Os02g0534800, 30S ribosomal protein S11, chloroplastic, Oryza sativa [A0A0N7KJ13]

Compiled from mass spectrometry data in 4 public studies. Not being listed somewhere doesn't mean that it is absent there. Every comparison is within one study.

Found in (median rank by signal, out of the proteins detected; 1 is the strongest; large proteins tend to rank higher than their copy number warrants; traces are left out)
* seed; #35 of 6000 (1 study)
* leaf; #210 of 7800 (3 studies, 54 to 1900)

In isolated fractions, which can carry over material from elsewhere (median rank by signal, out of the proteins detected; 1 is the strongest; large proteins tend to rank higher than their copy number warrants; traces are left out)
* etiolated seedling, plasma membrane; #230 of 1500 (1 study)
* leaf sheath, plasma membrane; #380 of 1900 (1 study)
* leaf, plasma membrane; #470 of 2000 (1 study)

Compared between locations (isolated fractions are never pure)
* Oryza sativa; seed vs leaf: 3.2-fold higher (n=3)